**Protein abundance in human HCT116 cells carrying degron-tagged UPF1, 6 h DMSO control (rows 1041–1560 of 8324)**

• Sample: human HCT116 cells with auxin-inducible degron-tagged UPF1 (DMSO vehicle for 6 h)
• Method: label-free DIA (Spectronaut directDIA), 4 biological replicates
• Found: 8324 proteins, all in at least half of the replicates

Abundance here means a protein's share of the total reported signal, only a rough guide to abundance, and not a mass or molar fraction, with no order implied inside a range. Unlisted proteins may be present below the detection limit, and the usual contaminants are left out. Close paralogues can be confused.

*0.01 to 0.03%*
ABCD3 (ATP-binding cassette sub-family D member 3); ABCF1 (ATP-binding cassette sub-family F member 1); ABHD11 (sn-1-specific diacylglycerol lipase ABHD11); ACADSB (Short/branched chain specific acyl-CoA dehydrogenase, mitochondrial); ACSL4 (Long-chain-fatty-acid--CoA ligase 4); ACTR1A (Alpha-centractin); ACTR3B (Actin-related protein 3B); ADIRF (Adipogenesis regulatory factor); ADSL (Adenylosuccinate lyase); AFG3L2 (Mitochondrial inner membrane m-AAA protease component AFG3L2); AGK (Acylglycerol kinase, mitochondrial); AK4 (Adenylate kinase 4, mitochondrial); ALDH1B1 (Aldehyde dehydrogenase X, mitochondrial); ALDH3A2 (Aldehyde dehydrogenase family 3 member A2); ALDH7A1 (Alpha-aminoadipic semialdehyde dehydrogenase); ANXA6 (Annexin A6); AP1B1 (AP-1 complex subunit beta-1); AP1G1 (AP-1 complex subunit gamma-1); AP2A2 (AP-2 complex subunit alpha-2); APEH (Acylamino-acid-releasing enzyme); ARL8A (ADP-ribosylation factor-like protein 8A); ARPC1B (Actin-related protein 2/3 complex subunit 1B); ARPC2 (Actin-related protein 2/3 complex subunit 2); ATP2B1 (Plasma membrane calcium-transporting ATPase 1); ATP5F1EP2 (ATP synthase subunit epsilon-like protein, mitochondrial); ATP5MJ (ATP synthase F(0) complex subunit j, mitochondrial); ATP5PF (ATP synthase peripheral stalk subunit F6, mitochondrial); ATP6V0D1 (V-type proton ATPase subunit d 1); ATP6V1A (V-type proton ATPase catalytic subunit A); ATP6V1B2 (V-type proton ATPase subunit B, brain isoform).
B2M (Beta-2-microglobulin); B4GALT6 (Beta-1,4-galactosyltransferase 6); BAG2 (BAG family molecular chaperone regulator 2); BAZ1B (Tyrosine-protein kinase BAZ1B); BLVRB (Flavin reductase (NADPH)); BOLA2 (BolA-like protein 2); BRI3BP (BRI3-binding protein); BUB1 (Mitotic checkpoint serine/threonine-protein kinase BUB1); BUD31 (Protein BUD31 homolog); BZW2 (eIF5-mimic protein 1); C11orf98 (Uncharacterized protein C11orf98); CAPN2 (Calpain-2 catalytic subunit); CARS1 (Cysteine--tRNA ligase, cytoplasmic); CAST (Calpastatin); CAVIN1 (Caveolae-associated protein 1); CCDC124 (Coiled-coil domain-containing protein 124); CCDC47 (PAT complex subunit CCDC47); CCDC86 (Coiled-coil domain-containing protein 86); CD59 (CD59 glycoprotein); CDC73 (Parafibromin); CDCP1 (CUB domain-containing protein 1); CDH1 (Cadherin-1); CDK11A (Cyclin-dependent kinase 11A); CDK2 (Cyclin-dependent kinase 2); CDK9 (Cyclin-dependent kinase 9); CHERP (Calcium homeostasis endoplasmic reticulum protein); CHMP4B (Charged multivesicular body protein 4b); CISD1 (CDGSH iron-sulfur domain-containing protein 1); CKAP4 (Cytoskeleton-associated protein 4); CKAP5 (Cytoskeleton-associated protein 5).
CLINT1 (Clathrin interactor 1); CLNS1A (Methylosome subunit pICln); CLPP (ATP-dependent Clp protease proteolytic subunit, mitochondrial); CLPX (ATP-dependent clpX-like chaperone, mitochondrial); CLTB (Clathrin light chain B); CNP (2',3'-cyclic-nucleotide 3'-phosphodiesterase); COA6 (Cytochrome c oxidase assembly factor 6 homolog); COMT (Catechol O-methyltransferase); COPE (Coatomer subunit epsilon); COPG1 (Coatomer subunit gamma-1); COPS3 (COP9 signalosome complex subunit 3); COPS8 (COP9 signalosome complex subunit 8); CORO1B (Coronin-1B); CORO1C (Coronin-1C); CPSF7 (Cleavage and polyadenylation specificity factor subunit 7); CPT1A (Carnitine O-palmitoyltransferase 1, liver isoform); CTNNBIP1 (Beta-catenin-interacting protein 1); CTPS1 (CTP synthase 1); CTSZ (Cathepsin Z); CUL4B (Cullin-4B); CYRIB (CYFIP-related Rac1 interactor B); DBI (Acyl-CoA-binding protein); DCAF13 (DDB1- and CUL4-associated factor 13); DCBLD2 (Discoidin, CUB and LCCL domain-containing protein 2); DDRGK1 (DDRGK domain-containing protein 1); DDX19A (ATP-dependent RNA helicase DDX19A); DDX23 (Probable ATP-dependent RNA helicase DDX23); DDX27 (Probable ATP-dependent RNA helicase DDX27); DDX39A (ATP-dependent RNA helicase DDX39A); DDX54 (ATP-dependent RNA helicase DDX54).
DDX56 (Probable ATP-dependent RNA helicase DDX56); DECR1 (2,4-dienoyl-CoA reductase [(3E)-enoyl-CoA-producing], mitochondrial); DERL1 (Derlin-1); DHCR24 (Delta(24)-sterol reductase); DHX30 (ATP-dependent RNA helicase DHX30); DKC1 (H/ACA ribonucleoprotein complex subunit DKC1); DNAJC7 (DnaJ homolog subfamily C member 7); DNM1L (Dynamin-1-like protein); DNM2 (Dynamin-2); DPYSL2 (Dihydropyrimidinase-related protein 2); DRG1 (Developmentally-regulated GTP-binding protein 1); DSP (Desmoplakin); DUT (Deoxyuridine 5'-triphosphate nucleotidohydrolase, mitochondrial); DYNC1H1 (Cytoplasmic dynein 1 heavy chain 1); DYNC1I2 (Cytoplasmic dynein 1 intermediate chain 2); DYNLL2 (Dynein light chain 2, cytoplasmic); ECHS1 (Enoyl-CoA hydratase, mitochondrial); EDC4 (Enhancer of mRNA-decapping protein 4); EHD4 (EH domain-containing protein 4); EIF1AX (Eukaryotic translation initiation factor 1A, X-chromosomal); EIF3J (Eukaryotic translation initiation factor 3 subunit J); EIF4H (Eukaryotic translation initiation factor 4H); ELAC2 (Zinc phosphodiesterase ELAC protein 2); EMC1 (ER membrane protein complex subunit 1); ENSG00000256966; EPS8 (Epidermal growth factor receptor kinase substrate 8); EPS8L2 (Epidermal growth factor receptor kinase substrate 8-like protein 2); ERGIC3 (Endoplasmic reticulum-Golgi intermediate compartment protein 3); ESF1 (ESF1 homolog); EXOSC10 (Exosome complex component 10).
EXOSC3 (Exosome complex component RRP40); EXOSC6 (Exosome complex component MTR3); FAM107B (Protein FAM107B); FAM98B (Protein FAM98B); FARSB (Phenylalanine--tRNA ligase beta subunit); FHL2 (Four and a half LIM domains protein 2); FIP1L1 (Pre-mRNA 3'-end-processing factor FIP1); FUBP3 (Far upstream element-binding protein 3); GAA (Lysosomal alpha-glucosidase); GCSH (Glycine cleavage system H protein, mitochondrial); GEMIN5 (Gem-associated protein 5); GFPT1 (Glutamine--fructose-6-phosphate aminotransferase [isomerizing] 1); GFUS (GDP-L-fucose synthase); GHITM (Growth hormone-inducible transmembrane protein); GLG1 (Golgi apparatus protein 1); GLS (Glutaminase kidney isoform, mitochondrial); GNAS (Guanine nucleotide-binding protein G(s) subunit alpha isoforms short); GNG12 (Guanine nucleotide-binding protein G(I)/G(S)/G(O) subunit gamma-12); GNG5 (Guanine nucleotide-binding protein G(I)/G(S)/G(O) subunit gamma-5); GNL1 (Guanine nucleotide-binding protein-like 1); GNL3 (Guanine nucleotide-binding protein-like 3); GRB2 (Growth factor receptor-bound protein 2); GSPT1 (Eukaryotic peptide chain release factor GTP-binding subunit ERF3A); GSTK1 (Glutathione S-transferase kappa 1); GTF2F1 (General transcription factor IIF subunit 1); GTF2F2 (General transcription factor IIF subunit 2); HCCS (Holocytochrome c-type synthase); HDAC1 (Histone deacetylase 1); HDGF (Hepatoma-derived growth factor); HDHD5 (Haloacid dehalogenase-like hydrolase domain-containing 5).
HDLBP (Vigilin); HELLS (Lymphoid-specific helicase); HGS (Hepatocyte growth factor-regulated tyrosine kinase substrate); HIBADH (3-hydroxyisobutyrate dehydrogenase, mitochondrial); HLA-A (HLA class I histocompatibility antigen, A alpha chain); HMGA2 (High mobility group protein HMGI-C); HMOX2 (Heme oxygenase 2); HNRNPH2 (Heterogeneous nuclear ribonucleoprotein H2); HPCAL1 (Hippocalcin-like protein 1); IDE (Insulin-degrading enzyme); IDH2 (Isocitrate dehydrogenase [NADP], mitochondrial); IMP4 (U3 small nucleolar ribonucleoprotein protein IMP4); IPO9 (Importin-9); ISOC1 (Isochorismatase domain-containing protein 1); ITGB4 (Integrin beta-4); KIF5C (Kinesin heavy chain isoform 5C); KPNA4 (Importin subunit alpha-3); KRAS (GTPase KRas); KTN1 (Kinectin); LAD1 (Ladinin-1); LARP1 (La-related protein 1); LARP4 (La-related protein 4); LGALS3 (Galectin-3); LIN7C (Protein lin-7 homolog C); LRRIQ1 (Leucine-rich repeat- and IQ domain-containing protein 1); LSM6 (U6 snRNA-associated Sm-like protein LSm6); LSM8 (U6 snRNA-associated Sm-like protein LSm8); LSR (Lipolysis-stimulated lipoprotein receptor); LUC7L3 (Luc7-like protein 3); LYPLA1 (Acyl-protein thioesterase 1).
M6PR (Cation-dependent mannose-6-phosphate receptor); MACROD1 (ADP-ribose glycohydrolase MACROD1); MAD2L1 (Mitotic spindle assembly checkpoint protein MAD2A); MAL2 (Protein MAL2); MAPK1 (Mitogen-activated protein kinase 1); MAT2B (Methionine adenosyltransferase 2 subunit beta); MBNL1 (Muscleblind-like protein 1); MCMBP (Mini-chromosome maintenance complex-binding protein); METAP2 (Methionine aminopeptidase 2); MIX23 (Protein MIX23); MKKS (Molecular chaperone MKKS); MLF2 (Myeloid leukemia factor 2); MRPL11 (Large ribosomal subunit protein uL11m); MRPL15 (Large ribosomal subunit protein uL15m); MRPL17 (Large ribosomal subunit protein bL17m); MRPL18 (Large ribosomal subunit protein uL18m); MRPL23 (Large ribosomal subunit protein uL23m); MRPL34 (Large ribosomal subunit protein bL34m); MRPL37 (Large ribosomal subunit protein mL37); MRPL41 (Large ribosomal subunit protein mL41); MRPL47 (Large ribosomal subunit protein uL29m); MRPL50 (Large ribosomal subunit protein mL50); MRPL53 (Large ribosomal subunit protein mL53); MRPL58 (Large ribosomal subunit protein mL62); MRPL9 (Large ribosomal subunit protein bL9m); MRPS10 (Small ribosomal subunit protein uS10m); MRPS15 (Small ribosomal subunit protein uS15m); MRPS18A (Large ribosomal subunit protein mL66); MRPS18B (Small ribosomal subunit protein mS40); MRPS26 (Small ribosomal subunit protein mS26).
MRPS34 (Small ribosomal subunit protein mS34); MRPS7 (Small ribosomal subunit protein uS7m); MRRF (Ribosome-recycling factor, mitochondrial); MT-ATP6 (ATP synthase F(0) complex subunit a); MT-ATP8 (ATP synthase F(0) complex subunit 8); MTA1 (Metastasis-associated protein MTA1); MTA2 (Metastasis-associated protein MTA2); MTHFD1L (Monofunctional C1-tetrahydrofolate synthase, mitochondrial); MTPN (Myotrophin); NAA10 (N-alpha-acetyltransferase 10); NAMPT (Nicotinamide phosphoribosyltransferase); NANS (N-acetylneuraminate-9-phosphate synthase); NCBP1 (Nuclear cap-binding protein subunit 1); NDUFA13 (NADH dehydrogenase [ubiquinone] 1 alpha subcomplex subunit 13); NDUFB1 (NADH dehydrogenase [ubiquinone] 1 beta subcomplex subunit 1); NDUFB3 (NADH dehydrogenase [ubiquinone] 1 beta subcomplex subunit 3); NDUFB4 (NADH dehydrogenase [ubiquinone] 1 beta subcomplex subunit 4); NDUFB9 (NADH dehydrogenase [ubiquinone] 1 beta subcomplex subunit 9); NDUFS2 (NADH dehydrogenase [ubiquinone] iron-sulfur protein 2, mitochondrial); NDUFS6 (NADH dehydrogenase [ubiquinone] iron-sulfur protein 6, mitochondrial); NDUFS7 (NADH dehydrogenase [ubiquinone] iron-sulfur protein 7, mitochondrial); NEDD8-MDP1 (NEDD8-MDP1 readthrough); NHP2 (H/ACA ribonucleoprotein complex subunit 2); NIP7 (60S ribosome subunit biogenesis protein NIP7 homolog); NIPSNAP2 (Protein NipSnap homolog 2); NKTR (NK-tumor recognition protein); NMD3 (60S ribosomal export protein NMD3); NMT1 (Glycylpeptide N-tetradecanoyltransferase 1); NOB1 (RNA-binding protein NOB1); NOP53 (Ribosome biogenesis protein NOP53).
NQO1 (NAD(P)H dehydrogenase [quinone] 1); NSA2 (Ribosome biogenesis protein NSA2 homolog); NSF (Vesicle-fusing ATPase); NSFL1C (NSFL1 cofactor p47); NT5E (5'-nucleotidase); NUDCD1 (NudC domain-containing protein 1); NUMA1 (Nuclear mitotic apparatus protein 1); NUP107 (Nuclear pore complex protein Nup107); NUP133 (Nuclear pore complex protein Nup133); NUP153 (Nuclear pore complex protein Nup153); NUP205 (Nuclear pore complex protein Nup205); NUP35 (Nucleoporin NUP35); NUP50 (Nuclear pore complex protein Nup50); NUP54 (Nucleoporin p54); OCLN (Occludin); OGDH (2-oxoglutarate dehydrogenase complex component E1); OSBP (Oxysterol-binding protein 1); OSBPL8 (Oxysterol-binding protein-related protein 8); OXCT1 (Succinyl-CoA:3-ketoacid coenzyme A transferase 1, mitochondrial); PAFAH1B2 (Platelet-activating factor acetylhydrolase IB subunit alpha2); PAFAH1B3 (Platelet-activating factor acetylhydrolase IB subunit alpha1); PAIP1 (Polyadenylate-binding protein-interacting protein 1); PAK2 (Serine/threonine-protein kinase PAK 2); PARN (Poly(A)-specific ribonuclease PARN); PDCD11 (Protein RRP5 homolog); PDP1 ([Pyruvate dehydrogenase [acetyl-transferring]]-phosphatase 1, mitochondrial); PELP1 (Proline-, glutamic acid- and leucine-rich protein 1); PES1 (Pescadillo homolog); PFDN6 (Prefoldin subunit 6); PFKL (ATP-dependent 6-phosphofructokinase, liver type).
PFKM (ATP-dependent 6-phosphofructokinase, muscle type); PFN2 (Profilin-2); PNKD (Probable thioesterase PNKD); PNPT1 (Polyribonucleotide nucleotidyltransferase 1, mitochondrial); POLDIP3 (Polymerase delta-interacting protein 3); POLR1C (DNA-directed RNA polymerases I and III subunit RPAC1); POLR1E (DNA-directed RNA polymerase I subunit RPA49); POLR2B (DNA-directed RNA polymerase II subunit RPB2); POLR2E (DNA-directed RNA polymerases I, II, and III subunit RPABC1); POR (NADPH--cytochrome P450 reductase); PPIG (Peptidyl-prolyl cis-trans isomerase G); PPME1 (Protein phosphatase methylesterase 1); PPP1CB (Serine/threonine-protein phosphatase PP1-beta catalytic subunit); PQBP1 (Polyglutamine-binding protein 1); PREP (Prolyl endopeptidase); PRMT5 (Protein arginine N-methyltransferase 5); PRPF3 (U4/U6 small nuclear ribonucleoprotein Prp3); PRPF31 (U4/U6 small nuclear ribonucleoprotein Prp31); PRPF4 (U4/U6 small nuclear ribonucleoprotein Prp4); PRRC2C (Protein PRRC2C); PSMB4 (Proteasome subunit beta type-4); PSMB5 (Proteasome subunit beta type-5); PSMB6 (Proteasome subunit beta type-6); PSMD14 (26S proteasome non-ATPase regulatory subunit 14); PSME2 (Proteasome activator complex subunit 2); PSMG1 (Proteasome assembly chaperone 1); PTCD3 (Small ribosomal subunit protein mS39); PTGR3 (Prostaglandin reductase 3); PTK7 (Inactive tyrosine-protein kinase 7); PTPA (Serine/threonine-protein phosphatase 2A activator).
PWP2 (Periodic tryptophan protein 2 homolog); PYCR2 (Pyrroline-5-carboxylate reductase 2); PYGL (Glycogen phosphorylase, liver form); RAB13 (Ras-related protein Rab-13); RAB18 (Ras-related protein Rab-18); RAB2A (Ras-related protein Rab-2A); RAB6A (Ras-related protein Rab-6A); RALBP1 (RalA-binding protein 1); RANBP2 (E3 SUMO-protein ligase RanBP2); RBM10 (RNA-binding protein 10); RBM17 (Splicing factor 45); RBM26 (RNA-binding protein 26); RBM28 (RNA-binding protein 28); RBM4 (RNA-binding protein 4); RCL1 (RNA 3'-terminal phosphate cyclase-like protein); RDH13 (Retinol dehydrogenase 13); REEP5 (Receptor expression-enhancing protein 5); RFC4 (Replication factor C subunit 4); RGPD6; RHOG (Rho-related GTP-binding protein RhoG); RNPS1 (RNA-binding protein with serine-rich domain 1); RPA1 (Replication protein A 70 kDa DNA-binding subunit); RPF2 (Ribosome production factor 2 homolog); RPL22L1 (Ribosomal protein eL22-like); RRM1 (Ribonucleoside-diphosphate reductase large subunit); RRP1 (Ribosomal RNA processing protein 1 homolog A); RTN3 (Reticulon-3); RTRAF (RNA transcription, translation and transport factor protein); RUNX3 (Runt-related transcription factor 3); S100A14 (Protein S100-A14).
SART3 (Spliceosome associated factor 3, U4/U6 recycling protein); SDF2L1 (Stromal cell-derived factor 2-like protein 1); SEC11A (Signal peptidase complex catalytic subunit SEC11A); SEC22B (Vesicle-trafficking protein SEC22b); SEC23IP (SEC23-interacting protein); SEC61A2 (Protein transport protein Sec61 subunit alpha isoform 2); SEPTIN2 (Septin-2); SERPINB1 (Leukocyte elastase inhibitor); SERPINB6 (Serpin B6); SF3B5 (Splicing factor 3B subunit 5); SGPL1 (Sphingosine-1-phosphate lyase 1); SH3GL1 (Endophilin-A2); SHTN1 (Shootin-1); SLC16A1 (Monocarboxylate transporter 1); SLC25A1 (Tricarboxylate transport protein, mitochondrial); SLC25A22 (Mitochondrial glutamate carrier 1); SMARCA1 (SWI/SNF-related matrix-associated actin-dependent regulator of chromatin subfamily A member 1); SMARCC2 (SWI/SNF complex subunit SMARCC2); SMS (Spermine synthase); SNX3 (Sorting nexin-3); SON (Protein SON); SP100 (Nuclear autoantigen Sp-100); SPCS2 (Signal peptidase complex subunit 2); SPCS3 (Signal peptidase complex subunit 3); SPR (Sepiapterin reductase); SPTLC1 (Serine palmitoyltransferase 1); SRPRA (Signal recognition particle receptor subunit alpha); SRSF4 (Serine/arginine-rich splicing factor 4); SUCLA2 (Succinate--CoA ligase [ADP-forming] subunit beta, mitochondrial); SUCLG1 (Succinate--CoA ligase [ADP/GDP-forming] subunit alpha, mitochondrial).
SUCLG2 (Succinate--CoA ligase [GDP-forming] subunit beta, mitochondrial); SUSD2 (Sushi domain-containing protein 2); SYNGR2 (Synaptogyrin-2); SYPL1 (Synaptophysin-like protein 1); TBL3 (Transducin beta-like protein 3); TCEA1 (Transcription elongation factor A protein 1); TES (Testin); TIA1 (Cytotoxic granule associated RNA binding protein TIA1); TIAL1 (Nucleolysin TIAR); TIMM50 (Mitochondrial import inner membrane translocase subunit TIM50); TK1 (Thymidine kinase, cytosolic); TM9SF2 (Transmembrane 9 superfamily member 2); TMED7-TICAM2 (Protein TMED7-TICAM2); TMEM43 (Transmembrane protein 43); TMOD3 (Tropomodulin-3); TOP2B (DNA topoisomerase 2-beta); TOR1AIP1 (Torsin-1A-interacting protein 1); TPM1 (Tropomyosin alpha-1 chain); TRIM25 (E3 ubiquitin/ISG15 ligase TRIM25); TRMT10C (tRNA methyltransferase 10 homolog C); TTLL12 (Tubulin--tyrosine ligase-like protein 12); TWF1 (Twinfilin-1); TXNRD1 (Thioredoxin reductase 1, cytoplasmic); UBA2 (SUMO-activating enzyme subunit 2); UBE2C (Ubiquitin-conjugating enzyme E2 C); UBE2D2 (Ubiquitin-conjugating enzyme E2 D2); UBE2S (Ubiquitin-conjugating enzyme E2 S); UBE2V2 (Ubiquitin-conjugating enzyme E2 variant 2); UBE2Z (Ubiquitin-conjugating enzyme E2 Z); UBE4B (Ubiquitin conjugation factor E4 B).
UBQLN1 (Ubiquilin-1); USP7 (Ubiquitin carboxyl-terminal hydrolase 7); UTP15 (U3 small nucleolar RNA-associated protein 15 homolog); UTP3 (Something about silencing protein 10); VAMP3 (Vesicle-associated membrane protein 3); VAPB (Vesicle-associated membrane protein-associated protein B/C); VPS26A (Vacuolar protein sorting-associated protein 26A); VPS35 (Vacuolar protein sorting-associated protein 35); VRK1 (Serine/threonine-protein kinase VRK1); WDR3 (WD repeat-containing protein 3); WDR5 (WD repeat-containing protein 5); WDR77 (Methylosome protein WDR77); YTHDF2 (YTH domain-containing family protein 2); ZC3H14 (Zinc finger CCCH domain-containing protein 14); ZMPSTE24 (CAAX prenyl protease 1 homolog); ZRANB2 (Zinc finger Ran-binding domain-containing protein 2).

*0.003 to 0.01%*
A0A087WV05 (c-Myc-binding protein); AAAS (Aladin); AATF (Protein AATF); ACAD9 (Complex I assembly factor ACAD9, mitochondrial); ACSL5 (Long-chain-fatty-acid--CoA ligase 5); ADAM10 (Disintegrin and metalloproteinase domain-containing protein 10); AKR1B1 (Aldo-keto reductase family 1 member B1); ALDH2 (Aldehyde dehydrogenase, mitochondrial); ARPC3 (Actin-related protein 2/3 complex subunit 3); ATAD1 (Outer mitochondrial transmembrane helix translocase); BLMH (Bleomycin hydrolase); BYSL (Bystin); CD109 (CD109 antigen); CDV3 (Protein CDV3 homolog); CHCHD6 (MICOS complex subunit MIC25).
CISD2 (CDGSH iron-sulfur domain-containing protein 2); CLPTM1 (Putative lipid scramblase CLPTM1); CMAS (N-acylneuraminate cytidylyltransferase); CNPY3 (Protein canopy homolog 3); COLGALT1 (Procollagen galactosyltransferase 1); CRKL (Crk-like protein); CYFIP1 (Cytoplasmic FMR1-interacting protein 1); DAZAP1 (DAZ-associated protein 1); DIABLO (Diablo IAP-binding mitochondrial protein); DIMT1 (Dimethyladenosine transferase); DNPEP (Aspartyl aminopeptidase); DPM3 (Dolichol-phosphate mannosyltransferase subunit 3); EIF2A (Eukaryotic translation initiation factor 2A); ETS1 (Protein C-ets-1); EXOSC7 (Exosome complex component RRP42).
EXOSC9 (Exosome complex component RRP45); FMR1 (Fragile X messenger ribonucleoprotein 1); G6PD (Glucose-6-phosphate 1-dehydrogenase); GADD45GIP1 (Large ribosomal subunit protein mL64); GBF1 (Golgi-specific brefeldin A-resistance guanine nucleotide exchange factor 1); GGCT (Gamma-glutamylcyclotransferase); GNAI2 (Guanine nucleotide-binding protein G(i) subunit alpha-2); H1-10 (Histone H1.10); HEBP1 (Heme-binding protein 1); HK1 (Hexokinase-1); IK (Protein Red); IPO4 (Importin-4); ITGA6 (Integrin alpha-6); KPNA6 (Importin subunit alpha-7); LRRC47 (Leucine-rich repeat-containing protein 47).
LUC7L (Putative RNA-binding protein Luc7-like 1); MISP (Mitotic interactor and substrate of PLK1); MRM3 (rRNA methyltransferase 3, mitochondrial); MRPL1 (Large ribosomal subunit protein uL1m); MRPL24 (Large ribosomal subunit protein uL24m); MRPS2 (Small ribosomal subunit protein uS2m); MYDGF (Myeloid-derived growth factor); NDUFA7 (NADH dehydrogenase [ubiquinone] 1 alpha subcomplex subunit 7); NDUFB6 (NADH dehydrogenase [ubiquinone] 1 beta subcomplex subunit 6); NIFK (MKI67 FHA domain-interacting nucleolar phosphoprotein); NOC4L (Nucleolar complex protein 4 homolog); NOSIP (Nitric oxide synthase-interacting protein); NSDHL (Sterol-4-alpha-carboxylate 3-dehydrogenase, decarboxylating); NUCB1 (Nucleobindin-1); NUP160 (Nuclear pore complex protein Nup160).
OGA (Protein O-GlcNAcase); OSTC (Oligosaccharyltransferase complex subunit OSTC); OXA1L (Mitochondrial inner membrane protein OXA1L); PABPN1 (Polyadenylate-binding protein 2); PAF1 (RNA polymerase II-associated factor 1 homolog); PAPSS1 (Bifunctional 3'-phosphoadenosine 5'-phosphosulfate synthase 1); PEX14 (Peroxisomal membrane protein PEX14); PFDN1 (Prefoldin subunit 1); PFDN5 (Prefoldin subunit 5); PLS1 (Plastin-1); PMM2 (Phosphomannomutase 2); PPIAL4D (Peptidyl-prolyl cis-trans isomerase A-like 4D); PPP1R12A (Protein phosphatase 1 regulatory subunit 12A); PSMD9 (26S proteasome non-ATPase regulatory subunit 9); RAB5A (Ras-related protein Rab-5A).
RAB8A (Ras-related protein Rab-8A); RALA (Ras-related protein Ral-A); RBBP7 (Histone-binding protein RBBP7); RNF126 (E3 ubiquitin-protein ligase RNF126); RPF1 (Ribosome production factor 1); SAMM50 (Sorting and assembly machinery component 50 homolog); SAR1A (Small COPII coat GTPase SAR1A); SART1 (U4/U6.U5 tri-snRNP-associated protein 1); SCFD1 (Sec1 family domain-containing protein 1); SCO1 (Protein SCO1 homolog, mitochondrial); SDC4 (Syndecan-4); SEL1L (Protein sel-1 homolog 1); SF3B6 (Splicing factor 3B subunit 6); SLC29A1 (Equilibrative nucleoside transporter 1); SLTM (SAFB-like transcription modulator).
SMC1A (Structural maintenance of chromosomes protein 1A); SMN2 (Survival motor neuron protein); SMNDC1 (Survival of motor neuron-related-splicing factor 30); SPTLC2 (Serine palmitoyltransferase 2); SRM (Spermidine synthase); SRP72 (Signal recognition particle subunit SRP72); STK24 (Serine/threonine-protein kinase 24); SUPV3L1 (ATP-dependent RNA helicase SUPV3L1, mitochondrial); TAGLN2 (Transgelin-2); TFAM (Transcription factor A, mitochondrial); TFAP2D (Transcription factor AP-2-delta); THOC2 (THO complex subunit 2); TIMM13 (Mitochondrial import inner membrane translocase subunit Tim13); TLN1 (Talin-1); TMED2 (Transmembrane emp24 domain-containing protein 2).
TP53BP1 (TP53-binding protein 1); TSFM (Elongation factor Ts, mitochondrial); TSR1 (Pre-rRNA-processing protein TSR1 homolog); TTC1 (Tetratricopeptide repeat protein 1); UTP6 (U3 small nucleolar RNA-associated protein 6 homolog); VTA1 (Vacuolar protein sorting-associated protein VTA1 homolog); WDR74 (WD repeat-containing protein 74); ZFR (Zinc finger RNA-binding protein); ZNF326 (DBIRD complex subunit ZNF326).